**PYC2 (Pyruvate carboxylase 2) in Saccharomyces cerevisiae [P32327]**

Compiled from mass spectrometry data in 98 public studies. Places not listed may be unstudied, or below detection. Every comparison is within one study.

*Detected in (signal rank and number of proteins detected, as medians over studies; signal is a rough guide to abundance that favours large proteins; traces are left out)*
• cultured cells — rank 390 of 3000 (87 studies, middle half 240 to 650)
• colonies — rank 880 of 2500 (1 study)
• meiotic cells — rank 1000 of 2600 (1 study)

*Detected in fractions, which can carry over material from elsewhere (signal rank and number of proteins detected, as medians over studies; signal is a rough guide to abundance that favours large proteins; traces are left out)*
• cultured cells, cytosol — rank 220 of 2600 (1 study)
• cultured cells, soluble fraction — rank 230 of 2200 (4 studies, 110 to 460)
• cultured cells, chromatin — rank 360 of 4300 (2 studies, 200 to 520)
• cultured cells, insoluble fraction — rank 410 of 3000 (2 studies, 390 to 440)
• cultured cells, nucleus — rank 490 of 3400 (1 study)
• cultured cells, 24,000 g pellet — rank 600 of 3400 (1 study)
• cultured cells, 12,000 g pellet — rank 650 of 3600 (1 study)
• cultured cells, 1,000 g pellet — rank 680 of 3900 (1 study)
• cultured cells, 3,000 g pellet — rank 720 of 3900 (1 study)
• cultured cells, 6,000 g pellet — rank 840 of 4000 (1 study)
• cultured cells, mitochondria — rank 1000 of 4100 (1 study)

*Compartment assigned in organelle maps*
• cytosol — yeast cells

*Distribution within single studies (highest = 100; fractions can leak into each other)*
• fractions of cultured cells: whole 100, crude membranes 21, carbonate-washed membranes 14, ER membranes, Rtn1 immunoisolation 12
• fractions of cultured cells: 100 kDa filter retentate 100
• fractions of cultured cells: cytosol 100, 3,000 g pellet 28, 1,000 g pellet 27, 12,000 g pellet 21, down to 78,000 g pellet 10

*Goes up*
• chromatin fraction of alpha-factor G1-arrested Saccharomyces cerevisiae cells; Zeocin vs untreated, in wild-type cells: 1.5x (n=3)
• Saccharomyces cerevisiae cells; Hsf1 depletion with Msn2/Msn4 deletion vs wild type, at 37 °C for 60 min: 1.7x (n=3)
• clarified lysate of Saccharomyces cerevisiae BY4742 cells from log-phase culture; desiccated and rehydrated soluble fraction vs total lysate: 1.5x (n=3)
• whole cells of Saccharomyces cerevisiae strain BY4741; oleate vs glucose as carbon source: 1.5x (n=4)

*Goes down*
• Saccharomyces cerevisiae P1 strain colonies grown 4 days on GMA medium; psr1 psr2 double deletion vs wild type: 1.5x (n=3)
• Saccharomyces cerevisiae cells; stationary phase vs logarithmic phase, both in YPD medium: 5.2x (n=2)
• wild-type Saccharomyces cerevisiae cells grown in SCD medium; tunicamycin (4 h) vs untreated: 1.7x (n=4)
• BY4741 yeast cells; NatA catalytic subunit (naa10) knockout vs wild type, both in synthetic complete medium at 30 °C: 1.8x (n=4)
• BY4741 yeast cells; NatB catalytic subunit (naa20) knockout vs wild type, both in synthetic complete medium at 30 °C: 2.2x (n=4)
• Saccharomyces cerevisiae cells; 2 h recovery vs YPE growth, wild type: 1.6x (n=3)

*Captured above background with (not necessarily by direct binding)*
• FTP affinity purifications from Saccharomyces cerevisiae cells; wild-type uS5-FTP pull-down vs FTP alone: quantified only in uS5 wild type (n=4)

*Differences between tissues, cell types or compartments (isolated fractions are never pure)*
• high-speed sedimentation fractions of cross-linked lysate of Saccharomyces cerevisiae cells expressing Myc-tagged Tpk3; pellet vs supernatant fraction, unstressed: 11x lower (n=3)
• Saccharomyces cerevisiae cells expressing Elo3 bait grown in SCD complete medium; Elo3-isolated ER membranes vs whole cell lysate: 2.9x lower (n=3)
• Saccharomyces cerevisiae cells expressing Rtn1 bait grown in SCD complete medium; Rtn1-isolated ER membranes vs whole cell lysate: 2.8x lower (n=3)

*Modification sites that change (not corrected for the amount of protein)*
• S15 phosphorylation (P32327): Saccharomyces cerevisiae cells grown in synthetic dextrose complete medium; rapamycin for 1 h vs untreated, in npr1 deletion cells: 1.5x lower (n=3)
• S513 phosphorylation (P32327): Saccharomyces cerevisiae BY4741 cells; starvation vs exponential growth: 2.5x higher (n=2)